Rattus norvegicus Kifbp (KIF-binding protein) [Q4G074]

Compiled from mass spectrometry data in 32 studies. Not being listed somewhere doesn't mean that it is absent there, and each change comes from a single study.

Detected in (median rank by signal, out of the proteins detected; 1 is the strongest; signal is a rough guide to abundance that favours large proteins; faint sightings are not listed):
• spleen; #610 of 2600 (1 study)
• oligodendrocyte precursor cells; #1100 of 3400 (1 study)
• medial prefrontal cortex; #1400 of 4500 (1 study)
• INS-1 832/13 cells; #1300 of 3200 (1 study)
• medial amygdala; #1900 of 4500 (1 study)
• cultured neuronal cells; #2300 of 6300 (1 study)
• lateral septum; #1900 of 3800 (1 study)
• hippocampus; #2300 of 5600 (5 studies, 1900 to 3600)
• PC12 cells; #1600 of 2700 (2 studies, 910 to 2300)
• frontal cortex; #2400 of 5800 (2 studies, 2200 to 2600)
• INS-1E cells; #3200 of 10000 (1 study)
• spinal cord; #2600 of 6200 (3 studies, 2500 to 3900)
• lung; #2700 of 6400 (2 studies, 720 to 4800)
• INS-1 cells; #2500 of 5000 (1 study)
• brain; #2000 of 3200 (3 studies, 1300 to 2200)
• nucleus accumbens; #2700 of 5900 (2 studies, 2300 to 3100)
• cerebellar white matter; #2600 of 4900 (1 study)
• cardiomyocytes; #2800 of 5500 (1 study)
• cortical neurons; #2600 of 4700 (1 study)
• cerebellum molecular layer; #2800 of 5100 (1 study)
• heart primordium; #3300 of 7200 (1 study)
• testis; #2600 of 4200 (2 studies, 2000 to 3300)
• primitive heart tube; #3600 of 7100 (1 study)
• trigeminal ganglion; #3100 of 4800 (1 study)
• kidney; #3900 of 7300 (3 studies, 1800 to 4100)

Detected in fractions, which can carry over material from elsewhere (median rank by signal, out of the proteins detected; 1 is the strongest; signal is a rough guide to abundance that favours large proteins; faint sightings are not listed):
• INS-1E cells, cytoplasm; #1600 of 6800 (1 study)

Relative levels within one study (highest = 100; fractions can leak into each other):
• lung 100, spleen 86, heart 63, brain 17, down to kidney 8
• fractions of INS-1E cells: cytoplasm 100, whole 37, nucleus 9, membranes 7

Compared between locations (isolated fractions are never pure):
• Rattus norvegicus INS-1E cells; cytoplasm vs total lysate: 2.1× higher (n=3)
• Rattus norvegicus INS-1E cells; membrane fraction vs total lysate: 6.8× lower (n=3)
• Rattus norvegicus INS-1E cells; nucleus vs total lysate: 4.2× lower (n=3)
• Rattus norvegicus; kidney vs lung: 8.8× lower (n=8, technical repeats)